**CHLREDRAFT_134489 (Uncharacterized protein) in Chlamydomonas reinhardtii [A8I775]**

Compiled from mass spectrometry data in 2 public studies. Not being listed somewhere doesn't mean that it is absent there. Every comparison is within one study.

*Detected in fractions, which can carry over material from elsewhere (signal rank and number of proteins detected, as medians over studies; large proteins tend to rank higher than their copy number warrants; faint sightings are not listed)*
cultured cells, culture medium: rank 130 of 690 (1 study)

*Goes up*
0.2 M NaCl for 18 h vs time-matched control without added NaCl, in cultures of Chlamydomonas reinhardtii low-starch strain CC-4325 sta1-1 grown in TAP medium: 1.7x (n=2)
0.2 M NaCl for 18 h vs onset of NaCl stress (0 h), in cultures of Chlamydomonas reinhardtii low-starch strain CC-4325 sta1-1 grown in TAP medium: 2x (n=2)